Saccharomyces cerevisiae UDP-N-acetylglucosamine--dolichyl-phosphate N-acetylglucosaminephosphotransferase (ALG7)

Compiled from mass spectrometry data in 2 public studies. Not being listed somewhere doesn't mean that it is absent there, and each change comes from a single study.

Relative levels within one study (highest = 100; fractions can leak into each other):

fractions of cultured cells: ER membranes, Rtn1 immunoisolation 100, carbonate-washed membranes 20, crude membranes 10, whole 3

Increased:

tunicamycin (4 h) vs untreated — wild-type Saccharomyces cerevisiae cells grown in SCD medium — quantified only in WT tunicamycin 4 h (n=4)

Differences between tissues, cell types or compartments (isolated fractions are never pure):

Elo3-isolated ER membranes vs whole cell lysate — Saccharomyces cerevisiae cells expressing Elo3 bait grown in SCD complete medium — 41-fold higher (n=3)
Rtn1-isolated ER membranes vs whole cell lysate — Saccharomyces cerevisiae cells expressing Rtn1 bait grown in SCD complete medium — 27-fold higher (n=3)